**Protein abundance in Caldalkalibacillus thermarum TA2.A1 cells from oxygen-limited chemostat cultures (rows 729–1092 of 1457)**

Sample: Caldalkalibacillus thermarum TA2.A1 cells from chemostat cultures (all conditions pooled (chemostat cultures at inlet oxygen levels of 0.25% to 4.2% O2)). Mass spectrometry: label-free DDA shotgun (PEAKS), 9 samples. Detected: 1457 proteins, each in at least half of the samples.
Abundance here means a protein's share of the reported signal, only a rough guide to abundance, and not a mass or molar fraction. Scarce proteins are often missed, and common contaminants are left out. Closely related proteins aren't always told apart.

Rank,Id,Name,Amount (ppm),Found in
729,QZT34652.1,Asp-tRNA(Asn)/Glu-tRNA(Gln) amidotransferase subunit GatC,92,9/9
730,QZT33914.1,hypothetical protein HUR95_00235,91,9/9
731,QZT34264.1,30S ribosomal protein S18,91,9/9
732,QZT35510.1,U32 family peptidase,91,9/9
733,QZT33144.1,thiol-disulfide oxidoreductase ResA,91,9/9
734,QZT33689.1,DNA cytosine methyltransferase,91,9/9
735,QZT34098.1,5-deoxy-glucuronate isomerase,91,9/9
736,QZT34156.1,NADH-quinone oxidoreductase subunit L,90,9/9
737,QZT35287.1,CopG family ribbon-helix-helix protein,90,9/9
738,QZT32808.1,L-serine ammonia-lyase iron-sulfur-dependent subunit beta,89,9/9
739,QZT34683.1,lactate utilization protein C,89,9/9
740,QZT34871.1,TRAP transporter substrate-binding protein,89,9/9
741,QZT34212.1,agmatinase,89,9/9
742,QZT33544.1,XTP/dITP diphosphatase,88,9/9
743,QZT33762.1,MetQ/NlpA family ABC transporter substrate-binding protein,88,9/9
744,QZT35528.1,hypothetical protein HUR95_17075,88,9/9
745,QZT33727.1,alanine racemase,88,9/9
746,QZT33120.1,16S rRNA (cytosine(1402)-N(4))-methyltransferase RsmH,87,9/9
747,QZT34222.1,N-acetylglucosamine-specific PTS transporter subunit IIBC,87,9/9
748,QZT33933.1,peptide chain release factor 2,87,9/9
749,QZT33809.1,plasmid pRiA4b ORF-3 family protein,87,9/9
750,QZT33739.1,DUF3055 domain-containing protein,87,9/9
751,QZT34382.1,cysteine desulfurase,87,9/9
752,QZT33266.1,acetate--CoA ligase,85,9/9
753,QZT34149.1,AbrB/MazE/SpoVT family DNA-binding domain-containing protein,84,9/9
754,QZT32731.1,c-type cytochrome,84,9/9
755,QZT34051.1,iron-containing alcohol dehydrogenase family protein,84,9/9
756,QZT32585.1,ABC transporter substrate-binding protein,84,9/9
757,QZT34368.1,type III pantothenate kinase,84,9/9
758,QZT32984.1,YlxR family protein,83,9/9
759,QZT32864.1,fructosamine kinase family protein,83,9/9
760,QZT32980.1,bifunctional oligoribonuclease/PAP phosphatase NrnA,82,9/9
761,QZT34626.1,2-dehydropantoate 2-reductase,82,9/9
762,QZT34655.1,diacylglycerol kinase,81,9/9
763,QZT34534.1,homoserine O-succinyltransferase,81,9/9
764,QZT32921.1,GerMN domain-containing protein,80,9/9
765,QZT34213.1,polyamine aminopropyltransferase,80,9/9
766,QZT32793.1,YicC family protein,80,9/9
767,QZT35088.1,class I SAM-dependent methyltransferase,80,9/9
768,QZT33461.1,Holliday junction resolvase RuvX,79,9/9
769,QZT32948.1,cytochrome c oxidase subunit I,79,9/9
770,QZT33876.1,formyltetrahydrofolate deformylase,78,9/9
771,QZT34197.1,cobalamin-dependent protein,78,9/9
772,QZT34801.1,aminotransferase A,77,9/9
773,QZT34827.1,NAD-dependent succinate-semialdehyde dehydrogenase,77,9/9
774,QZT32715.1,chorismate synthase,77,9/9
775,QZT33480.1,protein translocase subunit SecF,77,9/9
776,QZT32992.1,isoprenyl transferase,76,9/9
777,QZT34895.1,formate--tetrahydrofolate ligase,75,9/9
778,QZT35235.1,5-dehydro-2-deoxygluconokinase,75,9/9
779,QZT33625.1,endonuclease MutS2,74,9/9
780,QZT35473.1,dCMP deaminase family protein,74,9/9
781,QZT34641.1,ABC transporter ATP-binding protein,73,9/9
782,QZT32974.1,insulinase family protein,73,9/9
783,QZT34160.1,NADH-quinone oxidoreductase subunit NuoH,73,9/9
784,QZT34739.1,CRISPR-associated endoribonuclease Cas6,73,9/9
785,QZT34329.1,dTMP kinase,71,9/9
786,QZT33622.1,enoyl-CoA hydratase,71,9/9
787,QZT34369.1,Hsp33 family molecular chaperone HslO,71,9/9
788,QZT32987.1,PolC-type DNA polymerase III,70,9/9
789,QZT32797.1,bifunctional phosphopantothenoylcysteine decarboxylase/phosphopantothenate--cysteine ligase CoaBC,70,9/9
790,QZT32782.1,orotidine-5'-phosphate decarboxylase,70,9/9
791,QZT32986.1,ribosome maturation factor RimP,70,9/9
792,QZT32600.1,alanine--glyoxylate aminotransferase family protein,69,9/9
793,QZT33372.1,rRNA maturation RNase YbeY,69,9/9
794,QZT34121.1,AbrB/MazE/SpoVT family DNA-binding domain-containing protein,69,9/9
795,QZT32742.1,aspartate 1-decarboxylase,69,9/9
796,QZT34933.1,SCP2 sterol-binding domain-containing protein,69,9/9
797,QZT34355.1,MazG family protein,68,9/9
798,QZT34993.1,cell division protein ZapA,68,9/9
799,QZT35116.1,GTP pyrophosphokinase family protein,68,9/9
800,QZT33501.1,50S ribosomal protein L27,68,9/9
801,QZT32850.1,LysR family transcriptional regulator,67,8/9
802,QZT35104.1,EcsC family protein,67,9/9
803,QZT34357.1,RNA-binding S4 domain-containing protein,67,9/9
804,QZT34443.1,KOW domain-containing RNA-binding protein,66,9/9
805,QZT34352.1,peptidylprolyl isomerase,66,9/9
806,QZT34293.1,protein jag,66,9/9
807,QZT32652.1,Asp23/Gls24 family envelope stress response protein,65,9/9
808,QZT33124.1,2-dehydropantoate 2-reductase,65,9/9
809,QZT32641.1,type II 3-dehydroquinate dehydratase,65,9/9
810,QZT34973.1,3-isopropylmalate dehydrogenase,65,9/9
811,QZT33499.1,,64,9/9
812,QZT34761.1,3-oxoacyl-ACP reductase,63,9/9
813,QZT32711.1,demethylmenaquinone methyltransferase,63,9/9
814,QZT33475.1,D-tyrosyl-tRNA(Tyr) deacylase,63,9/9
815,QZT34943.1,acyl-CoA thioesterase,63,9/9
816,QZT34286.1,ParB/RepB/Spo0J family partition protein,62,9/9
817,QZT32486.1,M20 peptidase aminoacylase family protein,61,9/9
818,QZT33697.1,hypothetical protein HUR95_15970,61,9/9
819,QZT32905.1,DsrE/DsrF/DrsH-like family protein,61,9/9
820,QZT32621.1,flagellar brake domain-containing protein,61,9/9
821,QZT33688.1,cytoplasmic protein,61,9/9
822,QZT33353.1,glucose-6-phosphate dehydrogenase,61,9/9
823,QZT33919.1,anthranilate phosphoribosyltransferase,61,9/9
824,QZT34519.1,23S rRNA (adenine(2503)-C(2))-methyltransferase RlmN,61,9/9
825,QZT33161.1,anti-sigma F factor antagonist,61,9/9
826,QZT35082.1,metal ABC transporter substrate-binding protein,61,9/9
827,QZT34540.1,acyl--CoA ligase,60,9/9
828,QZT35091.1,cysteine desulfurase,60,9/9
829,QZT33834.1,cobalt-precorrin-5B (C(1))-methyltransferase,59,9/9
830,QZT35384.1,transcriptional regulator ArgR,59,9/9
831,QZT34636.1,hypothetical protein HUR95_04650,58,9/9
832,QZT33395.1,tRNA (N(6)-L-threonylcarbamoyladenosine(37)-C(2))-methylthiotransferase MtaB,58,9/9
833,QZT33890.1,phospho-sugar mutase,58,8/9
834,QZT34580.1,tRNA (adenosine(37)-N6)-threonylcarbamoyltransferase complex dimerization subunit type 1 TsaB,58,9/9
835,QZT34046.1,GDP-mannose 4 6-dehydratase,57,9/9
836,QZT35055.1,DUF948 domain-containing protein,57,9/9
837,QZT33922.1,sulfate adenylyltransferase,57,9/9
838,QZT32716.1,3-dehydroquinate synthase,57,9/9
839,QZT34951.1,DNA polymerase I,57,9/9
840,QZT33826.1,heme ABC transporter ATP-binding protein,57,7/9
841,QZT32753.1,endonuclease III,56,9/9
842,QZT34265.1,single-stranded DNA-binding protein,56,9/9
843,QZT35369.1,rhodanese-like domain-containing protein,56,9/9
844,QZT33603.1,hypothetical protein HUR95_15420,55,8/9
845,QZT34995.1,selenide water dikinase SelD,55,9/9
846,QZT32661.1,NAD(+)/NADH kinase,55,9/9
847,QZT33012.1,flagellar motor switch phosphatase FliY,55,9/9
848,QZT34068.1,glutathione ABC transporter substrate-binding protein,54,9/9
849,QZT32631.1,ribosome biogenesis GTPase Der,54,9/9
850,QZT33513.1,Maf family protein,53,9/9
851,QZT34392.1,DNA integrity scanning diadenylate cyclase DisA,53,9/9
852,QZT34330.1,cyclic-di-AMP receptor,52,9/9
853,QZT32633.1,NAD(P)H-dependent glycerol-3-phosphate dehydrogenase,52,9/9
854,QZT35096.1,NAD kinase,52,9/9
855,QZT32530.1,tRNA (guanosine(46)-N7)-methyltransferase TrmB,52,9/9
856,QZT35277.1,PaaI family thioesterase,51,9/9
857,QZT33490.1,Holliday junction branch migration protein RuvA,51,9/9
858,QZT33406.1,30S ribosomal protein S20,51,9/9
859,QZT32664.1,sporulation transcription factor Spo0A,50,9/9
860,QZT33295.1,ROK family glucokinase,50,9/9
861,QZT33126.1,acyl-CoA carboxylase subunit beta,49,9/9
862,QZT34668.1,histidine phosphatase family protein,49,9/9
863,QZT33374.1,PhoH family protein,49,9/9
864,QZT34956.1,cytosolic protein,48,9/9
865,QZT33734.1,cysteine synthase A,48,9/9
866,QZT34938.1,DNA polymerase III subunit alpha,48,9/9
867,QZT35514.1,LamB/YcsF family protein,48,9/9
868,QZT35295.1,LLM class oxidoreductase,48,9/9
869,QZT34172.1,F0F1 ATP synthase subunit A,48,9/9
870,QZT33519.1,type II secretion system F family protein,48,9/9
871,QZT35269.1,dihydroneopterin aldolase,48,9/9
872,QZT34958.1,transcriptional regulator NrdR,48,9/9
873,QZT32817.1,ribonuclease III,48,9/9
874,QZT35254.1,aminotransferase class I/II-fold pyridoxal phosphate-dependent enzyme,47,9/9
875,QZT33333.1,TrkA family potassium uptake protein,47,9/9
876,QZT33785.1,sugar ABC transporter substrate-binding protein,47,9/9
877,QZT33299.1,hypothetical protein HUR95_13555,47,7/9
878,QZT34203.1,mechanosensitive ion channel family protein,46,9/9
879,QZT32536.1,DUF84 family protein,46,9/9
880,QZT34981.1,arginase family protein,46,8/9
881,QZT33489.1,Holliday junction branch migration DNA helicase RuvB,46,9/9
882,QZT33515.1,SPOR domain-containing protein,45,9/9
883,QZT32577.1,N-acetyldiaminopimelate deacetylase,45,9/9
884,QZT32856.1,o-succinylbenzoate--CoA ligase,45,9/9
885,QZT33522.1,pilus assembly PilX N-terminal domain-containing protein,45,9/9
886,QZT35085.1,transcriptional repressor,45,9/9
887,QZT33160.1,anti-sigma F factor,45,9/9
888,QZT35149.1,amidase,45,9/9
889,QZT35008.1,LL-diaminopimelate aminotransferase,44,9/9
890,QZT33341.1,LysM peptidoglycan-binding domain-containing protein,44,9/9
891,QZT33021.1,flagellar motor switch protein FliG,44,9/9
892,QZT33092.1,TRAP transporter permease,44,8/9
893,QZT35097.1,signal peptide peptidase SppA,44,9/9
894,QZT33002.1,chemotaxis protein CheW,44,9/9
895,QZT35161.1,hypothetical protein HUR95_08115,44,9/9
896,QZT33112.1,undecaprenyldiphospho-muramoylpentapeptide beta-N-acetylglucosaminyltransferase,44,9/9
897,QZT34372.1,aminodeoxychorismate/anthranilate synthase component II,44,9/9
898,QZT35288.1,RNA-binding transcriptional accessory protein,43,9/9
899,QZT33891.1,ATP-dependent Clp endopeptidase proteolytic subunit ClpP,43,9/9
900,QZT32692.1,shikimate kinase,43,9/9
901,QZT35245.1,RraA family protein,43,8/9
902,QZT32951.1,L-threonine 3-dehydrogenase,43,9/9
903,QZT32989.1,RIP metalloprotease RseP,43,9/9
904,QZT33488.1,tRNA preQ1(34) S-adenosylmethionine ribosyltransferase-isomerase QueA,43,9/9
905,QZT33198.1,Crp/Fnr family transcriptional regulator,43,9/9
906,QZT33857.1,prephenate dehydratase,42,9/9
907,QZT32740.1,3-methyl-2-oxobutanoate hydroxymethyltransferase,42,9/9
908,QZT32902.1,hypothetical protein HUR95_11180,42,9/9
909,QZT35401.1,heme o synthase,41,9/9
910,QZT34321.1,PAS domain S-box protein,41,9/9
911,QZT34052.1,ABC transporter ATP-binding protein,41,9/9
912,QZT34925.1,sensor domain-containing diguanylate cyclase,41,9/9
913,QZT33211.1,DUF2249 domain-containing protein,41,7/9
914,QZT34334.1,tRNA1(Val) (adenine(37)-N6)-methyltransferase,40,9/9
915,QZT32894.1,thiol reductant ABC exporter subunit CydD,40,8/9
916,QZT33306.1,phosphonate ABC transporter ATP-binding protein,40,9/9
917,QZT35147.1,TrkA family potassium uptake protein,39,9/9
918,QZT34523.1,MOSC domain-containing protein,39,9/9
919,QZT34059.1,LCP family protein,39,9/9
920,QZT33493.1,YebC/PmpR family DNA-binding transcriptional regulator,39,9/9
921,QZT33816.1,LacI family transcriptional regulator,39,9/9
922,QZT34400.1,23S rRNA (guanosine(2251)-2'-O)-methyltransferase RlmB,39,9/9
923,QZT34990.1,phosphonate ABC transporter ATP-binding protein,39,9/9
924,QZT32895.1,thiol reductant ABC exporter subunit CydC,39,9/9
925,QZT34920.1,EAL domain-containing protein,39,9/9
926,QZT35221.1,hypothetical protein HUR95_00595,39,8/9
927,QZT34381.1,transcription repressor NadR,38,9/9
928,QZT34150.1,type II toxin-antitoxin system PemK/MazF family toxin,38,9/9
929,QZT33134.1,nucleotidyltransferase,38,9/9
930,QZT32783.1,orotate phosphoribosyltransferase,38,8/9
931,QZT32677.1,methylmalonyl-CoA mutase family protein,38,9/9
932,QZT34582.1,tRNA (adenosine(37)-N6)-threonylcarbamoyltransferase complex transferase subunit TsaD,38,9/9
933,QZT33938.1,chemotaxis protein CheW,37,9/9
934,QZT33138.1,16S rRNA (guanine(966)-N(2))-methyltransferase RsmD,37,9/9
935,QZT33900.1,prolipoprotein diacylglyceryl transferase,37,9/9
936,QZT33322.1,ThiF family adenylyltransferase,37,9/9
937,QZT33328.1,extracellular solute-binding protein,36,8/9
938,QZT33014.1,flagellar FlbD family protein,36,9/9
939,QZT35440.1,NUDIX hydrolase,36,9/9
940,QZT33801.1,threonine-phosphate decarboxylase CobD,36,9/9
941,QZT35214.1,copper resistance protein CopC,36,9/9
942,QZT34662.1,helix-turn-helix domain-containing protein,36,9/9
943,QZT33695.1,thymidine kinase,36,9/9
944,QZT33379.1,nodulation protein NfeD,36,9/9
945,QZT33265.1,DUF309 domain-containing protein,35,9/9
946,QZT35387.1,methylmalonyl-CoA carboxyltransferase,35,9/9
947,QZT34221.1,haloacid dehalogenase-like hydrolase,35,8/9
948,QZT32739.1,biotin--[acetyl-CoA-carboxylase] ligase,35,9/9
949,QZT34322.1,DNA polymerase III subunit gamma/tau,35,9/9
950,QZT35164.1,4-hydroxythreonine-4-phosphate dehydrogenase PdxA,34,9/9
951,QZT34039.1,WecB/TagA/CpsF family glycosyltransferase,34,9/9
952,QZT32613.1,SDR family oxidoreductase,34,9/9
953,QZT33430.1,efflux RND transporter periplasmic adaptor subunit,34,9/9
954,QZT35208.1,lysophospholipase,34,9/9
955,QZT35507.1,YutD family protein,34,9/9
956,QZT32912.1,DsrE/DsrF/DrsH-like family protein,34,9/9
957,QZT33797.1,histidinol-phosphatase HisJ family protein,34,9/9
958,QZT34767.1,tRNA (uridine(34)/cytosine(34)/5-carboxymethylaminomethyluridine(34)-2'-O)-methyltransferase TrmL,33,9/9
959,QZT34521.1,ABC transporter ATP-binding protein,33,9/9
960,QZT35041.1,IS1380 family transposase,33,9/9
961,QZT35276.1,phenylacetic acid degradation operon negative regulatory protein PaaX,33,9/9
962,QZT34284.1,DUF951 domain-containing protein,33,9/9
963,QZT34155.1,NADH-quinone oxidoreductase subunit M,32,9/9
964,QZT33698.1,hypothetical protein HUR95_15975,31,9/9
965,QZT34249.1,23S rRNA (pseudouridine(1915)-N(3))-methyltransferase RlmH,31,9/9
966,QZT33732.1,penicillin-binding transpeptidase domain-containing protein,31,9/9
967,QZT32760.1,methyltransferase domain-containing protein,31,9/9
968,QZT32803.1,ribosome small subunit-dependent GTPase A,31,9/9
969,QZT33089.1,MurR/RpiR family transcriptional regulator,31,9/9
970,QZT34864.1,ABC transporter ATP-binding protein,30,9/9
971,QZT33872.1,flavin reductase family protein,30,9/9
972,QZT34596.1,MoxR family ATPase,30,8/9
973,QZT33750.1,bifunctional metallophosphatase/5'-nucleotidase,30,9/9
974,QZT35185.1,CRISPR-associated endoribonuclease Cas6,30,9/9
975,QZT33803.1,adenosylcobinamide amidohydrolase,29,9/9
976,QZT34303.1,LysR family transcriptional regulator,29,9/9
977,QZT34164.1,NADH-quinone oxidoreductase subunit A,29,9/9
978,QZT34983.1,LacI family transcriptional regulator,29,9/9
979,QZT34725.1,argininosuccinate synthase,29,8/9
980,QZT34637.1,heptaprenylglyceryl phosphate synthase,29,9/9
981,QZT33242.1,DMT family transporter,29,9/9
982,QZT35251.1,acyl-CoA dehydrogenase,29,9/9
983,QZT32508.1,HAD family hydrolase,29,9/9
984,QZT32523.1,RsmB/NOP family class I SAM-dependent RNA methyltransferase,29,9/9
985,QZT32939.1,DNA mismatch repair protein MutS,28,8/9
986,QZT35468.1,nodulation protein NfeD,28,9/9
987,QZT32534.1,PepSY domain-containing protein,28,8/9
988,QZT33398.1,molecular chaperone DnaJ,28,9/9
989,QZT33471.1,ABC transporter ATP-binding protein,28,9/9
990,QZT32978.1,bifunctional riboflavin kinase/FAD synthetase,27,9/9
991,QZT33128.1,acetyl-CoA carboxylase biotin carboxylase subunit,27,9/9
992,QZT33963.1,flagellar assembly protein FliW,27,9/9
993,QZT35066.1,hypothetical protein HUR95_07540,27,8/9
994,QZT34813.1,TAXI family TRAP transporter solute-binding subunit,26,9/9
995,QZT35271.1,MgtC/SapB family protein,26,9/9
996,QZT34886.1,heavy metal translocating P-type ATPase,26,8/9
997,QZT33476.1,bifunctional (p)ppGpp synthetase/guanosine-3' 5'-bis(diphosphate) 3'-pyrophosphohydrolase,26,9/9
998,QZT34535.1,glutamate 5-kinase,26,9/9
999,QZT32657.1,exodeoxyribonuclease VII small subunit,26,9/9
1000,QZT34553.1,alanine racemase,25,9/9
1001,QZT32983.1,YlxQ family RNA-binding protein,25,9/9
1002,QZT32804.1,ribulose-phosphate 3-epimerase,25,9/9
1003,QZT33763.1,methionine ABC transporter ATP-binding protein,25,9/9
1004,QZT33602.1,RimK family alpha-L-glutamate ligase,25,9/9
1005,QZT33447.1,pyridoxal phosphate-dependent aminotransferase,24,9/9
1006,QZT33728.1,hypothetical protein HUR95_16140,24,9/9
1007,QZT35500.1,Fic family protein,24,9/9
1008,QZT34260.1,replicative DNA helicase,24,9/9
1009,QZT33546.1,MarR family transcriptional regulator,24,9/9
1010,QZT33706.1,hypothetical protein HUR95_16025,23,9/9
1011,QZT35352.1,MoxR family ATPase,23,9/9
1012,QZT34383.1,L-aspartate oxidase,23,9/9
1013,QZT34972.1,2-isopropylmalate synthase,23,6/9
1014,QZT33373.1,HDIG domain-containing protein,23,9/9
1015,QZT34778.1,NUDIX domain-containing protein,23,7/9
1016,QZT35392.1,bacillithiol biosynthesis deacetylase BshB1,23,9/9
1017,QZT33307.1,HAD family hydrolase,23,9/9
1018,QZT32487.1,o-succinylbenzoate synthase,22,9/9
1019,QZT34883.1,MoaD/ThiS family protein,22,9/9
1020,QZT33596.1,succinate dehydrogenase cytochrome b558 subunit,22,9/9
1021,QZT34690.1,A/G-specific adenine glycosylase,22,9/9
1022,QZT35198.1,BREX-3 system P-loop-containing protein BrxF,22,9/9
1023,QZT34072.1,Lrp/AsnC family transcriptional regulator,22,9/9
1024,QZT34157.1,NADH-quinone oxidoreductase subunit NuoK,22,9/9
1025,QZT33945.1,hypothetical protein HUR95_00440,22,9/9
1026,QZT35485.1,glutamate racemase,21,9/9
1027,QZT34968.1,NupC/NupG family nucleoside CNT transporter,21,9/9
1028,QZT32501.1,DUF4387 domain-containing protein,21,9/9
1029,QZT33419.1,ribosome biogenesis GTPase YqeH,21,9/9
1030,QZT35526.1,cytochrome c,21,8/9
1031,QZT35456.1,ABC transporter ATP-binding protein,20,8/9
1032,QZT35117.1,NAD kinase,20,9/9
1033,QZT32680.1,M20/M25/M40 family metallo-hydrolase,20,8/9
1034,QZT34675.1,YfhH family protein,20,9/9
1035,QZT34048.1,glycosyltransferase family 2 protein,20,9/9
1036,QZT33819.1,8-amino-7-oxononanoate synthase,19,9/9
1037,QZT33798.1,bifunctional adenosylcobinamide kinase/adenosylcobinamide-phosphate guanylyltransferase,19,9/9
1038,QZT32518.1,class I SAM-dependent methyltransferase,19,9/9
1039,QZT34304.1,magnesium transporter,19,7/9
1040,QZT35366.1,GNAT family N-acetyltransferase,19,9/9
1041,QZT34556.1,RNA polymerase sigma factor SigB,19,9/9
1042,QZT32958.1,competence/damage-inducible protein A,19,9/9
1043,QZT33408.1,zf-HC2 domain-containing protein,19,7/9
1044,QZT35474.1,bis(5'-nucleosyl)-tetraphosphatase (symmetrical) YqeK,19,9/9
1045,QZT34578.1,thiamine-phosphate kinase,18,9/9
1046,QZT33657.1,DUF4365 domain-containing protein,18,9/9
1047,QZT35444.1,acetoin utilization protein AcuC,18,9/9
1048,QZT32916.1,metal-sensitive transcriptional regulator,18,9/9
1049,QZT33179.1,YlaI family protein,18,9/9
1050,QZT35377.1,CoA pyrophosphatase,18,9/9
1051,QZT33925.1,methionine biosynthesis PLP-dependent protein,18,9/9
1052,QZT35155.1,zinc metallopeptidase,18,9/9
1053,QZT32669.1,sigma 54-interacting transcriptional regulator,18,9/9
1054,QZT32462.1,O-methyltransferase,18,9/9
1055,QZT33363.1,DNA primase,18,9/9
1056,QZT32660.1,TlyA family RNA methyltransferase,18,9/9
1057,QZT33096.1,RNA-binding protein,18,9/9
1058,QZT34891.1,iron-containing alcohol dehydrogenase,17,9/9
1059,QZT32638.1,DUF1385 domain-containing protein,17,9/9
1060,QZT32754.1,hypothetical protein HUR95_10200,17,9/9
1061,QZT32704.1,hypothetical protein HUR95_09930,17,9/9
1062,QZT34339.1,16S rRNA (adenine(1518)-N(6)/adenine(1519)-N(6))-dimethyltransferase RsmA,17,9/9
1063,QZT33502.1,ribosomal-processing cysteine protease Prp,17,9/9
1064,QZT32837.1,pyrroline-5-carboxylate reductase,17,9/9
1065,QZT35270.1,tRNA dihydrouridine synthase DusB,17,8/9
1066,QZT34124.1,M20 family metallopeptidase,17,9/9
1067,QZT33148.1,SMC-Scp complex subunit ScpB,17,9/9
1068,QZT33509.1,septum site-determining protein MinC,17,9/9
1069,QZT33459.1,endolytic transglycosylase MltG,17,8/9
1070,QZT34195.1,response regulator,17,9/9
1071,QZT33516.1,hypothetical protein HUR95_14905,17,9/9
1072,QZT32787.1,DUF84 family protein,17,9/9
1073,QZT35398.1,Stp1/IreP family PP2C-type Ser/Thr phosphatase,16,9/9
1074,QZT34861.1,ABC transporter permease,16,6/9
1075,QZT34768.1,HAD family hydrolase,16,9/9
1076,QZT34607.1,RNA methyltransferase,16,9/9
1077,QZT32809.1,ATP-dependent DNA helicase RecG,16,8/9
1078,QZT32624.1,1-acyl-sn-glycerol-3-phosphate acyltransferase,16,9/9
1079,QZT34541.1,MarR family transcriptional regulator,16,9/9
1080,QZT32549.1,cadmium-translocating P-type ATPase,16,8/9
1081,QZT34216.1,HD domain-containing protein,16,9/9
1082,QZT32828.1,ribosome biogenesis GTPase YlqF,16,9/9
1083,QZT34376.1,2-amino-4-hydroxy-6-hydroxymethyldihydropteridine diphosphokinase,16,9/9
1084,QZT33504.1,Rne/Rng family ribonuclease,15,9/9
1085,QZT32854.1,2-succinyl-6-hydroxy-2 4-cyclohexadiene-1-carboxylate synthase,15,8/9
1086,QZT33868.1,FAD-binding oxidoreductase,15,9/9
1087,QZT33467.1,ATP-dependent RecD-like DNA helicase,15,9/9
1088,QZT35108.1,MBL fold metallo-hydrolase,15,9/9
1089,QZT35048.1,multicopper oxidase family protein,15,9/9
1090,QZT33877.1,DUF2332 domain-containing protein,14,9/9
1091,QZT35344.1,ABC transporter permease,14,9/9
1092,QZT34663.1,IS1634 family transposase,14,9/9